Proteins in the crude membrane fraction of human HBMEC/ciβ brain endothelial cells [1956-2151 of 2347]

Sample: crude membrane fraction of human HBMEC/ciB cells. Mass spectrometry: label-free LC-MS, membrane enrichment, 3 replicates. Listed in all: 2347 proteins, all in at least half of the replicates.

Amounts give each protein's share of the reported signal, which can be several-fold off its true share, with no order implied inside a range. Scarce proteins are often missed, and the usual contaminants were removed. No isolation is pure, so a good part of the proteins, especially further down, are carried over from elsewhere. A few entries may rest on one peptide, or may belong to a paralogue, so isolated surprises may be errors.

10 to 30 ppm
* ABCB1 (ATP-dependent translocase ABCB1)  known location: cell membrane and apical cell membrane
* ABHD17B (Alpha/beta hydrolase domain-containing protein 17B)  known location: cell membrane and recycling endosome membrane
* ABLIM3 (Actin-binding LIM protein 3)  known location: cytoplasm
* AIDA (Axin interactor, dorsalization-associated protein)
* AKR7L (Aflatoxin B1 aldehyde reductase member 4)
* AP3M1 (AP-3 complex subunit mu-1)  known location: Golgi and cytoplasmic vesicle membrane
* ARMC10 (Armadillo repeat-containing protein 10)  known location: endoplasmic reticulum and mitochondrion
* BLVRB (Flavin reductase (NADPH))  known location: cytoplasm
* BRI3 (Membrane protein BRI3)  known location: lysosome and cytoplasm
* CAMLG (Guided entry of tail-anchored proteins factor CAMLG)  known location: endoplasmic reticulum
* CARHSP1 (Calcium-regulated heat-stable protein 1)  known location: cytoplasm and p-body
* CARS1 (Cysteine--tRNA ligase, cytoplasmic)  known location: cytoplasm
* CAST (Calpastatin)
* CBR1 (Carbonyl reductase [NADPH] 1)  known location: cytoplasm
* CCNYL1 (Cyclin-Y-like protein 1)  known location: cell membrane
* CCPG1 (Cell cycle progression protein 1)  known location: cytoplasmic granule membrane
* CDH13 (Cadherin-13)  known location: cell membrane and cytoplasm
* CMTM7 (CKLF-like MARVEL transmembrane domain-containing protein 7)  known location: membrane
* CNDP2 (Cytosolic non-specific dipeptidase)  known location: cytoplasm
* DDB1 (DNA damage-binding protein 1)  known location: cytoplasm and nucleus
* DDX17 (Probable ATP-dependent RNA helicase DDX17)  known location: nucleus and nucleolus
* DNAJC7 (DnaJ homolog subfamily C member 7)  known location: cytoplasm and nucleus
* DPAGT1 (UDP-N-acetylglucosamine--dolichyl-phosphate N-acetylglucosaminephosphotransferase)  known location: endoplasmic reticulum
* DRAM2 (DNA damage-regulated autophagy modulator protein 2)  known location: lysosome and photoreceptor inner segment
* EARS2 (Nondiscriminating glutamyl-tRNA synthetase EARS2, mitochondrial)  known location: mitochondrion
* EIF2A (Eukaryotic translation initiation factor 2A)
* EPN1 (Epsin-1)  known location: cytoplasm and cell membrane
* EPS15L1 (Epidermal growth factor receptor substrate 15-like 1)  known location: cell membrane and nucleus
* FASTKD2 (FAST kinase domain-containing protein 2, mitochondrial)  known location: mitochondrion
* FHL1 (Four and a half LIM domains protein 1)  known location: cytoplasm and nucleus
* FUCA2 (Plasma alpha-L-fucosidase)  known location: secreted
* GFM2 (Ribosome-releasing factor 2, mitochondrial)  known location: mitochondrion
* GK (Glycerol kinase)  known location: mitochondrion and nucleus
* GNG2 (Guanine nucleotide-binding protein G(I)/G(S)/G(O) subunit gamma-2)  known location: cell membrane
* GSTM3 (Glutathione S-transferase Mu 3)  known location: cytoplasm
* HARS1 (Histidine--tRNA ligase, cytoplasmic)  known location: cytoplasm
* HGS (Hepatocyte growth factor-regulated tyrosine kinase substrate)  known location: cytoplasm and early endosome membrane
* HINT1 (Adenosine 5'-monophosphoramidase HINT1)  known location: cytoplasm and nucleus
* HPSE (Heparanase)  known location: lysosome and secreted
* HTATIP2 (Protein HTATIP2)  known location: cytoplasm
* IFIT3 (Interferon-induced protein with tetratricopeptide repeats 3)  known location: cytoplasm and mitochondrion
* IL6ST (Interleukin-6 receptor subunit beta)  known location: cell membrane and secreted
* ILK (Scaffold protein ILK)  known location: cell junction and focal adhesion
* ITCH (E3 ubiquitin-protein ligase Itchy homolog)  known location: cell membrane and cytoplasm
* ITGA10 (Integrin alpha-10)  known location: membrane
* KCTD12 (BTB/POZ domain-containing protein KCTD12)  known location: presynaptic cell membrane and postsynaptic cell membrane
* KDELR2 (ER lumen protein-retaining receptor 2)  known location: endoplasmic reticulum and Golgi
* KGD4 (Alpha-ketoglutarate dehydrogenase component 4)  known location: mitochondrion
* LGALS3BP (Galectin-3-binding protein)  known location: secreted and extracellular space
* LOXL2 (Lysyl oxidase homolog 2)  known location: secreted and extracellular space
* LPCAT3 (Lysophospholipid acyltransferase 5)  known location: endoplasmic reticulum
* LRCH4 (Leucine-rich repeat and calponin homology domain-containing protein 4)  known location: cell membrane
* LRRC1 (Leucine-rich repeat-containing protein 1)  known location: cytoplasm and membrane
* LRRC8E (Volume-regulated anion channel subunit LRRC8E)  known location: cell membrane and endoplasmic reticulum
* MAN1A2 (Mannosyl-oligosaccharide 1,2-alpha-mannosidase IB)  known location: Golgi
* MANBAL (Protein MANBAL)  known location: membrane
* MCM6 (DNA replication licensing factor MCM6)  known location: nucleus and chromosome
* METAP2 (Methionine aminopeptidase 2)  known location: cytoplasm
* MICB (MHC class I polypeptide-related sequence B)  known location: cell membrane
* MIPEP (Mitochondrial intermediate peptidase)  known location: mitochondrion
* MMAB (Corrinoid adenosyltransferase MMAB)  known location: mitochondrion
* MOXD1 (DBH-like monooxygenase protein 1)  known location: endoplasmic reticulum
* MPZL2 (Myelin protein zero-like protein 2)  known location: membrane
* MRPL24 (Large ribosomal subunit protein uL24m)  known location: mitochondrion
* MRPS7 (Small ribosomal subunit protein uS7m)  known location: mitochondrion
* MSMO1 (Methylsterol monooxygenase 1)  known location: endoplasmic reticulum
* NADK2 (NAD kinase 2, mitochondrial)  known location: mitochondrion
* NCAPH (Condensin complex subunit 2)  known location: nucleus and cytoplasm
* NDUFB5 (NADH dehydrogenase [ubiquinone] 1 beta subcomplex subunit 5, mitochondrial)  known location: mitochondrion
* NDUFC2 (NADH dehydrogenase [ubiquinone] 1 subunit C2)  known location: mitochondrion
* NRP2 (Neuropilin-2)  known location: membrane and secreted
* NT5DC3 (5'-nucleotidase domain-containing protein 3)
* OCC1 (Overexpressed in colon carcinoma 1 protein)
* OPTN (Optineurin)  known location: cytoplasm and perinuclear region
* PEX3 (Peroxisomal biogenesis factor 3)  known location: peroxisome
* PFDN5 (Prefoldin subunit 5)  known location: nucleus and cytoplasm
* PFKL (ATP-dependent 6-phosphofructokinase, liver type)  known location: cytoplasm
* PIK3C2A (Phosphatidylinositol 4-phosphate 3-kinase C2 domain-containing subunit alpha)  known location: cell membrane and cytoplasmic vesicle
* PNPLA8 (Calcium-independent phospholipase A2-gamma)  known location: endoplasmic reticulum and mitochondrion
* POGLUT3 (Protein O-glucosyltransferase 3)  known location: endoplasmic reticulum
* PTDSS2 (Phosphatidylserine synthase 2)  known location: endoplasmic reticulum
* RABL3 (Rab-like protein 3)
* REEP6 (Receptor expression-enhancing protein 6)  known location: endoplasmic reticulum and cytoplasmic vesicle
* RETREG2 (Reticulophagy regulator 2)  known location: endoplasmic reticulum
* RETSAT (All-trans-retinol 13,14-reductase)  known location: endoplasmic reticulum
* RFC4 (Replication factor C subunit 4)  known location: nucleus
* RHEB (GTP-binding protein Rheb)  known location: endomembrane system and lysosome
* RNF13 (E3 ubiquitin-protein ligase RNF13)  known location: endoplasmic reticulum and late endosome membrane
* RRM1 (Ribonucleoside-diphosphate reductase large subunit)  known location: cytoplasm
* SAMD9 (Sterile alpha motif domain-containing protein 9)  known location: cytoplasm
* SDC4 (Syndecan-4)  known location: membrane and secreted
* SEC24A (Protein transport protein Sec24A)  known location: cytoplasmic vesicle and copii-coated vesicle membrane
* SEMA3C (Semaphorin-3C)  known location: secreted
* SH3PXD2B (SH3 and PX domain-containing protein 2B)  known location: cytoplasm and cell projection
* SLC25A19 (Mitochondrial thiamine pyrophosphate carrier)  known location: mitochondrion
* SLC25A32 (Solute carrier family 25 member 32)  known location: mitochondrion
* SLC26A2 (Sulfate transporter)  known location: cell membrane and apical cell membrane
* SLC7A1 (High affinity cationic amino acid transporter 1)  known location: cell membrane
* SLK (STE20-like serine/threonine-protein kinase)  known location: cytoplasm
* SNCA (Alpha-synuclein)  known location: cytoplasm and membrane
* SNRNP200 (U5 small nuclear ribonucleoprotein 200 kDa helicase)  known location: nucleus
* STX6 (Syntaxin-6)  known location: Golgi and recycling endosome membrane
* SYNGR1 (Synaptogyrin-1)  known location: cytoplasmic vesicle and secretory vesicle
* TAPT1 (Transmembrane anterior posterior transformation protein 1 homolog)  known location: cytoplasm and cytoskeleton
* TBC1D15 (TBC1 domain family member 15)  known location: cytoplasm
* TCAF2 (TRPM8 channel-associated factor 2)  known location: cell membrane
* TIMM23B (Mitochondrial import inner membrane translocase subunit Tim23B)  known location: mitochondrion
* TK1 (Thymidine kinase, cytosolic)  known location: cytoplasm
* TMEM184C (Transmembrane protein 184C)  known location: membrane
* TOM1 (Target of Myb1 membrane trafficking protein)  known location: cytoplasm and endosome membrane
* TP53 (Cellular tumor antigen p53)  known location: cytoplasm and nucleus
* TWSG1 (Twisted gastrulation protein homolog 1)  known location: secreted
* UBE4A (Ubiquitin conjugation factor E4 A)  known location: cytoplasm
* UBR4 (E3 ubiquitin-protein ligase UBR4)  known location: cytoplasm and cytoskeleton
* UNC93B1 (Protein unc-93 homolog B1)  known location: endoplasmic reticulum and endosome
* UQCC1 (Ubiquinol-cytochrome c reductase complex assembly factor 1)  known location: mitochondrion and cytoplasmic vesicle
* VASP (Vasodilator-stimulated phosphoprotein)  known location: cytoplasm and cytoskeleton
* VBP1 (Prefoldin subunit 3)  known location: cytoplasm and nucleus
* WASHC5 (WASH complex subunit 5)  known location: cytoplasm and cytosol
* WBP2 (WW domain-binding protein 2)  known location: cytoplasm and nucleus
* YBEY (Endoribonuclease YbeY)  known location: nucleus

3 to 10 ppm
* ADA (Adenosine deaminase)  known location: cell membrane and cell junction
* AGFG1 (Arf-GAP domain and FG repeat-containing protein 1)  known location: nucleus and cytoplasmic vesicle
* ARL2 (ADP-ribosylation factor-like protein 2)  known location: mitochondrion and cytoplasm
* BID (BH3-interacting domain death agonist)  known location: cytoplasm and mitochondrion
* C3 (Complement C3)  known location: secreted and cell surface
* CASK (Peripheral plasma membrane protein CASK)  known location: nucleus and cytoplasm
* CDCP1 (CUB domain-containing protein 1)  known location: cell membrane and secreted
* COA7 (Cytochrome c oxidase assembly factor 7)  known location: mitochondrion
* DCAKD (Dephospho-CoA kinase domain-containing protein)
* DOCK10 (Dedicator of cytokinesis protein 10)  known location: nucleus and cytoplasm
* EPB41L5 (Band 4.1-like protein 5)  known location: cytoplasm and cell junction
* ERLEC1 (Endoplasmic reticulum lectin 1)  known location: endoplasmic reticulum
* ERMP1 (Endoplasmic reticulum metallopeptidase 1)  known location: endoplasmic reticulum
* EXD2 (Exonuclease 3'-5' domain-containing protein 2)  known location: mitochondrion and nucleus
* EXOC6B (Exocyst complex component 6B)
* EXOSC5 (Exosome complex component RRP46)  known location: nucleus and nucleolus
* FAM114A1 (Protein NOXP20)  known location: cytoplasm
* FAM20B (Glycosaminoglycan xylosylkinase)  known location: Golgi
* FBL (rRNA 2'-O-methyltransferase fibrillarin)  known location: nucleus and nucleolus
* FKBP7 (Peptidyl-prolyl cis-trans isomerase FKBP7)  known location: endoplasmic reticulum
* FMNL1 (Formin-like protein 1)  known location: cytoplasm and cell membrane
* GALC (Galactocerebrosidase)  known location: lysosome
* GNPAT (Dihydroxyacetone phosphate acyltransferase)  known location: peroxisome
* GRB2 (Growth factor receptor-bound protein 2)  known location: nucleus and cytoplasm
* GYPC (Glycophorin-C)  known location: cell membrane
* HIP1R (Huntingtin-interacting protein 1-related protein)  known location: cytoplasm and perinuclear region
* IMPDH1 (Inosine-5'-monophosphate dehydrogenase 1)  known location: cytoplasm and nucleus
* KANK2 (KN motif and ankyrin repeat domain-containing protein 2)  known location: cytoplasm and mitochondrion
* KIAA2013 (Uncharacterized protein KIAA2013)  known location: membrane
* KIF1C (Kinesin-like protein KIF1C)  known location: cytoplasm and cytoskeleton
* KPNA1 (Importin subunit alpha-5)  known location: cytoplasm and nucleus
* LBR (Delta(14)-sterol reductase LBR)  known location: nucleus and endoplasmic reticulum
* LMF2 (Lipase maturation factor 2)  known location: endoplasmic reticulum
* LRRC47 (Leucine-rich repeat-containing protein 47)
* LYAR (Cell growth-regulating nucleolar protein)  known location: nucleus and nucleolus
* MCOLN1 (Mucolipin-1)  known location: late endosome membrane and lysosome
* MGME1 (Mitochondrial genome maintenance exonuclease 1)  known location: mitochondrion
* MOSPD2 (Motile sperm domain-containing protein 2)  known location: endoplasmic reticulum
* MRE11 (Double-strand break repair protein MRE11)  known location: nucleus and chromosome
* MRPS35 (Small ribosomal subunit protein mS35)  known location: mitochondrion
* NARS2 (Asparaginyl-tRNA synthetase)  known location: mitochondrion
* NEXN (Nexilin)  known location: cytoplasm and cytoskeleton
* NOP2 (28S rRNA (cytosine(4447)-C(5))-methyltransferase)  known location: nucleus and nucleolus
* NPLOC4 (Nuclear protein localization protein 4 homolog)  known location: cytoplasm and cytosol
* OCLN (Occludin)  known location: cell membrane and cell junction
* OSBP (Oxysterol-binding protein 1)  known location: cytoplasm and cytosol
* PAG1 (Phosphoprotein associated with glycosphingolipid-enriched microdomains 1)  known location: cell membrane
* PALLD (Palladin)  known location: cytoplasm and cytoskeleton
* PCK2 (Phosphoenolpyruvate carboxykinase [GTP], mitochondrial)  known location: mitochondrion
* PDS5A (Sister chromatid cohesion protein PDS5 homolog A)  known location: nucleus
* PITPNA (Phosphatidylinositol transfer protein alpha isoform)  known location: cytoplasm and nucleus
* PPP1R12A (Protein phosphatase 1 regulatory subunit 12A)  known location: cytoplasm and cytoskeleton
* PSMB9 (Proteasome subunit beta type-9)  known location: cytoplasm and nucleus
* RAB11FIP1 (Rab11 family-interacting protein 1)  known location: recycling endosome and cytoplasmic vesicle
* RABAC1 (Prenylated Rab acceptor protein 1)  known location: cell membrane and cytoplasm
* RAI14 (Ankycorbin)  known location: cytoplasm and cytoskeleton
* RANBP6 (Ran-binding protein 6)  known location: cytoplasm and nucleus
* RFC5 (Replication factor C subunit 5)  known location: nucleus
* RTN4IP1 (NAD(P)H oxidoreductase RTN4IP1, mitochondrial)  known location: mitochondrion
* SCFD2 (Sec1 family domain-containing protein 2)
* SEC31A (Protein transport protein Sec31A)  known location: cytoplasm and cytoplasmic vesicle
* SLC23A2 (Solute carrier family 23 member 2)  known location: cell membrane
* SLC38A9 (Neutral amino acid transporter 9)  known location: lysosome and late endosome membrane
* SMC2 (Structural maintenance of chromosomes protein 2)  known location: nucleus and cytoplasm
* SMS (Spermine synthase)
* SNX12 (Sorting nexin-12)  known location: membrane
* SPAG1 (Sperm-associated antigen 1)  known location: cytoplasm and dynein axonemal particle
* SSRP1 (FACT complex subunit SSRP1)  known location: nucleus and nucleolus
* TBRG4 (FAST kinase domain-containing protein 4)  known location: mitochondrion
* TMEM14C (Transmembrane protein 14C)  known location: mitochondrion
* TPBG (Trophoblast glycoprotein)  known location: cell membrane
* TRIP10 (Cdc42-interacting protein 4)  known location: cytoplasm and cytoskeleton
* TUBB3 (Tubulin beta-3 chain)  known location: cytoplasm and cytoskeleton
* ULBP2 (UL16-binding protein 2)  known location: cell membrane and endoplasmic reticulum
* ZC3HAV1 (Zinc finger CCCH-type antiviral protein 1)  known location: cytoplasm and nucleus